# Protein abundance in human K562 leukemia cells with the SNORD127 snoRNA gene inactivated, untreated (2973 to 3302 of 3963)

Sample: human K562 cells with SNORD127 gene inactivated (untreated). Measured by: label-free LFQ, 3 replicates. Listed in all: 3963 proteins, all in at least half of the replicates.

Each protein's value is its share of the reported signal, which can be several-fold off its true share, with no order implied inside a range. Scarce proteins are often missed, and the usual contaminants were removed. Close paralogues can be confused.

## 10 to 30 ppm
{"Symbol": "ABCC1", "Protein id": "P33527"}
{"Symbol": "ACAA2", "Protein id": "P42765"}
{"Symbol": "ACAP2", "Protein id": "Q15057"}
{"Symbol": "ACSF3", "Protein id": "Q4G176"}
{"Symbol": "ACSL1", "Protein id": "P33121"}
{"Symbol": "AKT1S1", "Protein id": "Q96B36"}
{"Symbol": "AKT2", "Protein id": "P31751"}
{"Symbol": "ANAPC4", "Protein id": "Q9UJX5"}
{"Symbol": "ANLN", "Protein id": "Q9NQW6"}
{"Symbol": "ANTXR2", "Protein id": "P58335"}
{"Symbol": "ARAP1", "Protein id": "Q96P48"}
{"Symbol": "ARGLU1", "Protein id": "Q9NWB6"}
{"Symbol": "ARHGAP4", "Protein id": "P98171"}
{"Symbol": "ARPC3", "Protein id": "O15145"}
{"Symbol": "ASCC2", "Protein id": "Q9H1I8"}
{"Symbol": "ASCC3", "Protein id": "Q8N3C0"}
{"Symbol": "ASPM", "Protein id": "Q8IZT6"}
{"Symbol": "ASPSCR1", "Protein id": "Q9BZE9"}
{"Symbol": "ATAD2", "Protein id": "Q6PL18"}
{"Symbol": "ATG4B", "Protein id": "Q9Y4P1"}
{"Symbol": "ATP6V1F", "Protein id": "Q16864"}
{"Symbol": "AURKA", "Protein id": "O14965"}
{"Symbol": "AURKB", "Protein id": "Q96GD4"}
{"Symbol": "BABAM1", "Protein id": "Q9NWV8"}
{"Symbol": "BAIAP2L1", "Protein id": "Q9UHR4"}
{"Symbol": "BAP1", "Protein id": "Q92560"}
{"Symbol": "BCKDHA", "Protein id": "P12694"}
{"Symbol": "BOD1L1", "Protein id": "Q8NFC6"}
{"Symbol": "BRAP", "Protein id": "Q7Z569"}
{"Symbol": "BRCC3", "Protein id": "P46736"}
{"Symbol": "BRD2", "Protein id": "P25440"}
{"Symbol": "BSDC1", "Protein id": "Q9NW68"}
{"Symbol": "BST2", "Protein id": "Q10589"}
{"Symbol": "BTAF1", "Protein id": "O14981"}
{"Symbol": "BUB1B", "Protein id": "O60566"}
{"Symbol": "BUD13", "Protein id": "Q9BRD0"}
{"Symbol": "C11orf68", "Protein id": "Q9H3H3"}
{"Symbol": "C5orf22", "Protein id": "Q49AR2"}
{"Symbol": "CAPN7", "Protein id": "Q9Y6W3"}
{"Symbol": "CBL", "Protein id": "P22681"}
{"Symbol": "CCDC25", "Protein id": "Q86WR0"}
{"Symbol": "CCDC59", "Protein id": "Q9P031"}
{"Symbol": "CCDC9", "Protein id": "Q9Y3X0"}
{"Symbol": "CCS", "Protein id": "O14618"}
{"Symbol": "CDAN1", "Protein id": "Q8IWY9"}
{"Symbol": "CDK12", "Protein id": "Q9NYV4"}
{"Symbol": "CDK7", "Protein id": "P50613"}
{"Symbol": "CENPC", "Protein id": "Q03188"}
{"Symbol": "CERT1", "Protein id": "Q9Y5P4"}
{"Symbol": "CHAMP1", "Protein id": "Q96JM3"}
{"Symbol": "CHEK1", "Protein id": "O14757"}
{"Symbol": "CIAO2B", "Protein id": "Q9Y3D0"}
{"Symbol": "CKAP2", "Protein id": "Q8WWK9"}
{"Symbol": "CLCN7", "Protein id": "P51798"}
{"Symbol": "CLPP", "Protein id": "Q16740"}
{"Symbol": "CNOT7", "Protein id": "Q9UIV1"}
{"Symbol": "COMMD2", "Protein id": "Q86X83"}
{"Symbol": "COPS7B", "Protein id": "Q9H9Q2"}
{"Symbol": "COQ8A", "Protein id": "Q8NI60"}
{"Symbol": "COX15", "Protein id": "Q7KZN9"}
{"Symbol": "COX20", "Protein id": "Q5RI15"}
{"Symbol": "COX7A2L", "Protein id": "O14548"}
{"Symbol": "CTCF", "Protein id": "P49711"}
{"Symbol": "CYB5A", "Protein id": "P00167"}
{"Symbol": "DBT", "Protein id": "P11182"}
{"Symbol": "DCAF8", "Protein id": "Q5TAQ9"}
{"Symbol": "DCAKD", "Protein id": "Q8WVC6"}
{"Symbol": "DCP1A", "Protein id": "Q9NPI6"}
{"Symbol": "DDAH2", "Protein id": "O95865"}
{"Symbol": "DDRGK1", "Protein id": "Q96HY6"}
{"Symbol": "DDX28", "Protein id": "Q9NUL7"}
{"Symbol": "DDX31", "Protein id": "Q9H8H2"}
{"Symbol": "DDX55", "Protein id": "Q8NHQ9"}
{"Symbol": "DEGS1", "Protein id": "O15121"}
{"Symbol": "DLG1", "Protein id": "Q12959"}
{"Symbol": "DMAP1", "Protein id": "Q9NPF5"}
{"Symbol": "DNAH10", "Protein id": "Q8IVF4"}
{"Symbol": "DNAJC1", "Protein id": "Q96KC8"}
{"Symbol": "DPH2", "Protein id": "Q9BQC3"}
{"Symbol": "DPP7", "Protein id": "Q9UHL4"}
{"Symbol": "DPP9", "Protein id": "Q86TI2"}
{"Symbol": "DYNC1LI2", "Protein id": "O43237"}
{"Symbol": "EHD2", "Protein id": "Q9NZN4"}
{"Symbol": "ELF1", "Protein id": "P32519"}
{"Symbol": "EPM2AIP1", "Protein id": "Q7L775"}
{"Symbol": "EPS15L1", "Protein id": "Q9UBC2"}
{"Symbol": "ETNK1", "Protein id": "Q9HBU6"}
{"Symbol": "EXOC3", "Protein id": "O60645"}
{"Symbol": "FAM120B", "Protein id": "Q96EK7"}
{"Symbol": "FBXO22", "Protein id": "Q8NEZ5"}
{"Symbol": "FBXO30", "Protein id": "Q8TB52"}
{"Symbol": "FHL2", "Protein id": "Q14192"}
{"Symbol": "FNTA", "Protein id": "P49354"}
{"Symbol": "FNTB", "Protein id": "P49356"}
{"Symbol": "FRRS1", "Protein id": "Q6ZNA5"}
{"Symbol": "FTSJ1", "Protein id": "Q9UET6"}
{"Symbol": "GABPA", "Protein id": "Q06546"}
{"Symbol": "GATB", "Protein id": "O75879"}
{"Symbol": "GFM2", "Protein id": "Q969S9"}
{"Symbol": "GGA2", "Protein id": "Q9UJY4"}
{"Symbol": "GGA3", "Protein id": "Q9NZ52"}
{"Symbol": "GMPPB", "Protein id": "Q9Y5P6"}
{"Symbol": "GMPR2", "Protein id": "Q9P2T1"}
{"Symbol": "GNE", "Protein id": "Q9Y223"}
{"Symbol": "GNPAT", "Protein id": "O15228"}
{"Symbol": "GNPNAT1", "Protein id": "Q96EK6"}
{"Symbol": "GOLPH3", "Protein id": "Q9H4A6"}
{"Symbol": "GPAT4", "Protein id": "Q86UL3"}
{"Symbol": "GPATCH4", "Protein id": "Q5T3I0"}
{"Symbol": "GPHN", "Protein id": "Q9NQX3"}
{"Symbol": "GPS1", "Protein id": "Q13098"}
{"Symbol": "GRB10", "Protein id": "Q13322"}
{"Symbol": "GRK2", "Protein id": "P25098"}
{"Symbol": "GTF3C2", "Protein id": "Q8WUA4"}
{"Symbol": "GTPBP2", "Protein id": "Q9BX10"}
{"Symbol": "HAUS6", "Protein id": "Q7Z4H7"}
{"Symbol": "HDAC7", "Protein id": "Q8WUI4"}
{"Symbol": "HDHD5", "Protein id": "Q9BXW7"}
{"Symbol": "HEATR3", "Protein id": "Q7Z4Q2"}
{"Symbol": "HEATR5B", "Protein id": "Q9P2D3"}
{"Symbol": "HERC4", "Protein id": "Q5GLZ8"}
{"Symbol": "HIRIP3", "Protein id": "Q9BW71"}
{"Symbol": "INPPL1", "Protein id": "O15357"}
{"Symbol": "INTS2", "Protein id": "Q9H0H0"}
{"Symbol": "IRAK1", "Protein id": "P51617"}
{"Symbol": "IRF2BP1", "Protein id": "Q8IU81"}
{"Symbol": "IRGQ", "Protein id": "Q8WZA9"}
{"Symbol": "ISCU", "Protein id": "Q9H1K1"}
{"Symbol": "JCHAIN", "Protein id": "P01591"}
{"Symbol": "KIFBP", "Protein id": "Q96EK5"}
{"Symbol": "KLHL18", "Protein id": "O94889"}
{"Symbol": "KRI1", "Protein id": "Q8N9T8"}
{"Symbol": "KSR1", "Protein id": "Q8IVT5"}
{"Symbol": "LDAH", "Protein id": "Q9H6V9"}
{"Symbol": "LIMD1", "Protein id": "Q9UGP4"}
{"Symbol": "MAEA", "Protein id": "Q7L5Y9"}
{"Symbol": "MAGEA9", "Protein id": "P43362"}
{"Symbol": "MAGI1", "Protein id": "Q96QZ7"}
{"Symbol": "MAGT1", "Protein id": "Q9H0U3"}
{"Symbol": "MAP7D1", "Protein id": "Q3KQU3"}
{"Symbol": "MAPKAPK2", "Protein id": "P49137"}
{"Symbol": "MBD3", "Protein id": "O95983"}
{"Symbol": "MCM3AP", "Protein id": "O60318"}
{"Symbol": "MECP2", "Protein id": "P51608"}
{"Symbol": "MECR", "Protein id": "Q9BV79"}
{"Symbol": "MED20", "Protein id": "Q9H944"}
{"Symbol": "MED23", "Protein id": "Q9ULK4"}
{"Symbol": "MED4", "Protein id": "Q9NPJ6"}
{"Symbol": "MEN1", "Protein id": "O00255"}
{"Symbol": "MFF", "Protein id": "Q9GZY8"}
{"Symbol": "MFGE8", "Protein id": "Q08431"}
{"Symbol": "Mgu", "Protein id": "P10746"}
{"Symbol": "MIA3", "Protein id": "Q5JRA6"}
{"Symbol": "MIB1", "Protein id": "Q86YT6"}
{"Symbol": "MINPP1", "Protein id": "Q9UNW1"}
{"Symbol": "MLLT1", "Protein id": "Q03111"}
{"Symbol": "MMAB", "Protein id": "Q96EY8"}
{"Symbol": "MMTAG2", "Protein id": "Q9BU76"}
{"Symbol": "MON2", "Protein id": "Q7Z3U7"}
{"Symbol": "MORC2", "Protein id": "Q9Y6X9"}
{"Symbol": "MRM1", "Protein id": "Q6IN84"}
{"Symbol": "MRPL21", "Protein id": "Q7Z2W9"}
{"Symbol": "MRPL46", "Protein id": "Q9H2W6"}
{"Symbol": "MRPL49", "Protein id": "Q13405"}
{"Symbol": "MRPL50", "Protein id": "Q8N5N7"}
{"Symbol": "MSTO1", "Protein id": "Q9BUK6"}
{"Symbol": "MTCH1", "Protein id": "Q9NZJ7"}
{"Symbol": "MYO1D", "Protein id": "O94832"}
{"Symbol": "MYO9B", "Protein id": "Q13459"}
{"Symbol": "NACC1", "Protein id": "Q96RE7"}
{"Symbol": "NAGK", "Protein id": "Q9UJ70"}
{"Symbol": "NCAPG2", "Protein id": "Q86XI2"}
{"Symbol": "NCOR1", "Protein id": "O75376"}
{"Symbol": "NDUFA13", "Protein id": "Q9P0J0"}
{"Symbol": "NDUFAF4", "Protein id": "Q9P032"}
{"Symbol": "NDUFAF7", "Protein id": "Q7L592"}
{"Symbol": "NDUFS5", "Protein id": "O43920"}
{"Symbol": "NECTIN2", "Protein id": "Q92692"}
{"Symbol": "NEDD4", "Protein id": "P46934"}
{"Symbol": "NEK7/NEK6", "Protein id": "Q8TDX7"}
{"Symbol": "NELFA", "Protein id": "Q9H3P2"}
{"Symbol": "NIPBL", "Protein id": "Q6KC79"}
{"Symbol": "NKAP", "Protein id": "Q8N5F7"}
{"Symbol": "NOP10", "Protein id": "Q9NPE3"}
{"Symbol": "NPC2", "Protein id": "P61916"}
{"Symbol": "NT5C3A", "Protein id": "Q9H0P0"}
{"Symbol": "NUCB1", "Protein id": "Q02818"}
{"Symbol": "NUDCD3", "Protein id": "Q8IVD9"}
{"Symbol": "NUDT19", "Protein id": "A8MXV4"}
{"Symbol": "NUDT9", "Protein id": "Q9BW91"}
{"Symbol": "NUMB", "Protein id": "P49757"}
{"Symbol": "NUSAP1", "Protein id": "Q9BXS6"}
{"Symbol": "NVL", "Protein id": "O15381"}
{"Symbol": "ORC3", "Protein id": "Q9UBD5"}
{"Symbol": "ORC5", "Protein id": "O43913"}
{"Symbol": "OXNAD1", "Protein id": "Q96HP4"}
{"Symbol": "PALS2", "Protein id": "Q9NZW5"}
{"Symbol": "PARVB", "Protein id": "Q9HBI1"}
{"Symbol": "PBRM1", "Protein id": "Q86U86"}
{"Symbol": "PCBD1", "Protein id": "P61457"}
{"Symbol": "PCCB", "Protein id": "P05166"}
{"Symbol": "PCF11", "Protein id": "O94913"}
{"Symbol": "PDCL", "Protein id": "Q13371"}
{"Symbol": "PDCL3", "Protein id": "Q9H2J4"}
{"Symbol": "PEF1", "Protein id": "Q9UBV8"}
{"Symbol": "PEX6", "Protein id": "Q13608"}
{"Symbol": "PFDN5", "Protein id": "Q99471"}
{"Symbol": "PHACTR4", "Protein id": "Q8IZ21"}
{"Symbol": "PHF3", "Protein id": "Q92576"}
{"Symbol": "PHKB", "Protein id": "Q93100"}
{"Symbol": "PIGK", "Protein id": "Q92643"}
{"Symbol": "PIK3C3", "Protein id": "Q8NEB9"}
{"Symbol": "PINX1", "Protein id": "Q96BK5"}
{"Symbol": "PIP4K2C", "Protein id": "Q8TBX8"}
{"Symbol": "POGZ", "Protein id": "Q7Z3K3"}
{"Symbol": "POLE3", "Protein id": "Q9NRF9"}
{"Symbol": "POLR1D", "Protein id": "P0DPB6"}
{"Symbol": "POLR2C", "Protein id": "P19387"}
{"Symbol": "POLR3B", "Protein id": "Q9NW08"}
{"Symbol": "PPFIA1", "Protein id": "Q13136"}
{"Symbol": "PPM1A", "Protein id": "P35813"}
{"Symbol": "PPT2", "Protein id": "A0A0G2JH76"}
{"Symbol": "PREPL", "Protein id": "Q4J6C6"}
{"Symbol": "PRKD2", "Protein id": "Q9BZL6"}
{"Symbol": "PRPSAP1", "Protein id": "Q14558"}
{"Symbol": "PSMG4", "Protein id": "Q5JS54"}
{"Symbol": "PTPN12", "Protein id": "Q05209"}
{"Symbol": "QNG1", "Protein id": "Q5T6V5"}
{"Symbol": "QRSL1", "Protein id": "Q9H0R6"}
{"Symbol": "RAB3IL1", "Protein id": "Q8TBN0"}
{"Symbol": "RAB5B", "Protein id": "P61020"}
{"Symbol": "RAD1", "Protein id": "O60671"}
{"Symbol": "RAD18", "Protein id": "Q9NS91"}
{"Symbol": "RAF1", "Protein id": "P04049"}
{"Symbol": "RBM26", "Protein id": "Q5T8P6"}
{"Symbol": "RBM42", "Protein id": "Q9BTD8"}
{"Symbol": "RBM5", "Protein id": "P52756"}
{"Symbol": "RBMXL1", "Protein id": "Q96E39"}
{"Symbol": "RCC1L", "Protein id": "Q96I51"}
{"Symbol": "RCSD1", "Protein id": "Q6JBY9"}
{"Symbol": "RERE", "Protein id": "Q9P2R6"}
{"Symbol": "RHOT1", "Protein id": "Q8IXI2"}
{"Symbol": "RINT1", "Protein id": "Q6NUQ1"}
{"Symbol": "RNF113A", "Protein id": "O15541"}
{"Symbol": "RNF14", "Protein id": "Q9UBS8"}
{"Symbol": "ROCK2", "Protein id": "O75116"}
{"Symbol": "ROR2", "Protein id": "Q01974"}
{"Symbol": "RPL26L1", "Protein id": "Q9UNX3"}
{"Symbol": "RPTOR", "Protein id": "Q8N122"}
{"Symbol": "SAAL1", "Protein id": "Q96ER3"}
{"Symbol": "SAP130", "Protein id": "Q9H0E3"}
{"Symbol": "SCML2", "Protein id": "Q9UQR0"}
{"Symbol": "SDF4", "Protein id": "Q9BRK5"}
{"Symbol": "SENP3", "Protein id": "Q9H4L4"}
{"Symbol": "SFSWAP", "Protein id": "Q12872"}
{"Symbol": "SHTN1", "Protein id": "A0MZ66"}
{"Symbol": "SIRT1", "Protein id": "Q96EB6"}
{"Symbol": "SLC19A1", "Protein id": "P41440"}
{"Symbol": "SLC25A19", "Protein id": "Q9HC21"}
{"Symbol": "SLC30A9", "Protein id": "Q6PML9"}
{"Symbol": "SLC35E1", "Protein id": "Q96K37"}
{"Symbol": "SLC7A1", "Protein id": "P30825"}
{"Symbol": "SLU7", "Protein id": "O95391"}
{"Symbol": "SMAP1", "Protein id": "Q8IYB5"}
{"Symbol": "SMARCA2", "Protein id": "P51531"}
{"Symbol": "SMYD3", "Protein id": "Q9H7B4"}
{"Symbol": "SNCG", "Protein id": "O76070"}
{"Symbol": "SNX12", "Protein id": "Q9UMY4"}
{"Symbol": "SP3", "Protein id": "Q02447"}
{"Symbol": "SPC24", "Protein id": "Q8NBT2"}
{"Symbol": "SPEN", "Protein id": "Q96T58"}
{"Symbol": "SPNS1", "Protein id": "Q9H2V7"}
{"Symbol": "SPRY4", "Protein id": "Q9C004"}
{"Symbol": "STAM2", "Protein id": "O75886"}
{"Symbol": "STAT2", "Protein id": "P52630"}
{"Symbol": "STK38", "Protein id": "Q15208"}
{"Symbol": "STK4", "Protein id": "Q13043"}
{"Symbol": "STON2", "Protein id": "Q8WXE9"}
{"Symbol": "STRN3", "Protein id": "Q13033"}
{"Symbol": "STRN4", "Protein id": "Q9NRL3"}
{"Symbol": "STX5", "Protein id": "Q13190"}
{"Symbol": "STX7", "Protein id": "O15400"}
{"Symbol": "STXBP1", "Protein id": "P61764"}
{"Symbol": "TBC1D23", "Protein id": "Q9NUY8"}
{"Symbol": "TBPL1", "Protein id": "P62380"}
{"Symbol": "TENT4B", "Protein id": "Q8NDF8"}
{"Symbol": "TERF2", "Protein id": "Q15554"}
{"Symbol": "TFB1M", "Protein id": "Q8WVM0"}
{"Symbol": "TFDP1", "Protein id": "Q14186"}
{"Symbol": "TIMM29", "Protein id": "Q9BSF4"}
{"Symbol": "TJP2", "Protein id": "Q9UDY2"}
{"Symbol": "TMEM41A", "Protein id": "Q96HV5"}
{"Symbol": "TOLLIP", "Protein id": "Q9H0E2"}
{"Symbol": "TOR1AIP2", "Protein id": "Q8NFQ8"}
{"Symbol": "TRAPPC12", "Protein id": "Q8WVT3"}
{"Symbol": "TRAPPC13", "Protein id": "A5PLN9"}
{"Symbol": "TRAPPC4", "Protein id": "Q9Y296"}
{"Symbol": "TRIM27", "Protein id": "P14373"}
{"Symbol": "TRIP10", "Protein id": "Q15642"}
{"Symbol": "TRMT61A", "Protein id": "Q96FX7"}
{"Symbol": "TRRAP", "Protein id": "Q9Y4A5"}
{"Symbol": "TSC22D2", "Protein id": "O75157"}
{"Symbol": "TUBB3", "Protein id": "Q13509"}
{"Symbol": "TXLNA", "Protein id": "P40222"}
{"Symbol": "TXLNG", "Protein id": "Q9NUQ3"}
{"Symbol": "UBE3C", "Protein id": "Q15386"}
{"Symbol": "UBR2", "Protein id": "Q8IWV8"}
{"Symbol": "UBR3", "Protein id": "Q6ZT12"}
{"Symbol": "UBR7", "Protein id": "Q8N806"}
{"Symbol": "UFSP2", "Protein id": "Q9NUQ7"}
{"Symbol": "URI1", "Protein id": "O94763"}
{"Symbol": "USP19", "Protein id": "O94966"}
{"Symbol": "USP34", "Protein id": "Q70CQ2"}
{"Symbol": "USP8", "Protein id": "P40818"}
{"Symbol": "VAMP3/VAMP2", "Protein id": "Q15836"}
{"Symbol": "VCPIP1", "Protein id": "Q96JH7"}
{"Symbol": "VPS45", "Protein id": "Q9NRW7"}
{"Symbol": "VPS52", "Protein id": "Q8N1B4"}
{"Symbol": "WDR73", "Protein id": "Q6P4I2"}
{"Symbol": "WDR76", "Protein id": "Q9H967"}
{"Symbol": "XPO6", "Protein id": "Q96QU8"}
{"Symbol": "XPR1", "Protein id": "Q9UBH6"}
{"Symbol": "YIPF3", "Protein id": "Q9GZM5"}
{"Symbol": "YIPF6", "Protein id": "Q96EC8"}
{"Symbol": "YPEL5", "Protein id": "P62699"}
{"Symbol": "YTHDF1", "Protein id": "Q9BYJ9"}
{"Symbol": "ZFP36L2", "Protein id": "P47974"}
{"Symbol": "ZNF451", "Protein id": "Q9Y4E5"}
{"Symbol": "ZNF800", "Protein id": "Q2TB10"}
{"Symbol": "ZWILCH", "Protein id": "Q9H900"}